PA2983 Probable tolQ-type transport protein, Pseudomonas aeruginosa

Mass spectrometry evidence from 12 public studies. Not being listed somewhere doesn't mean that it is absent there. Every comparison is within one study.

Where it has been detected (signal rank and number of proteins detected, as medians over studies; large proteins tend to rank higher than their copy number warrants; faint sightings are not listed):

  cultured cells (Pseudomonas aeruginosa with Pseudomonas phage WCHPA-P1)	#130 of 3400 (1 study)
  intracellular in epithelial cells (Pseudomonas aeruginosa with Homo sapiens)	#830 of 4200 (1 study)
  cultured cells (Pseudomonas aeruginosa with Pseudomonas phage phiKZ)	#880 of 3000 (2 studies, 830 to 930)
  cultured cells	#1100 of 2800 (9 studies, middle half 910 to 1200)

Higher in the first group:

  carbenicillin (4 h) vs untreated 4 h control, in Pseudomonas aeruginosa clinical isolate LESB58 grown in cation-adjusted Mueller-Hinton broth: 1.9-fold (n=4)

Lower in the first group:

  oxaborole-resistant mutant 5 vs wild type, in Pseudomonas aeruginosa cultured in LB medium to early stationary phase: 2.3-fold (n=4)
  oxaborole-resistant mutant 7 vs wild type, in Pseudomonas aeruginosa cultured in LB medium to early stationary phase: 2.5-fold (n=4)
  oxaborole-resistant mutant 10 vs wild type, in Pseudomonas aeruginosa cultured in LB medium to early stationary phase: 2.3-fold (n=4)
  oxaborole-resistant mutant 11 vs wild type, in Pseudomonas aeruginosa cultured in LB medium to early stationary phase: 2.5-fold (n=4)

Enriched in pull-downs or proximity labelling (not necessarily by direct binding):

  heme probe IW02 vs DMSO, in probe-labelled, biotin-enriched proteins from Pseudomonas aeruginosa PAO1 cells: 2.4-fold (n=4)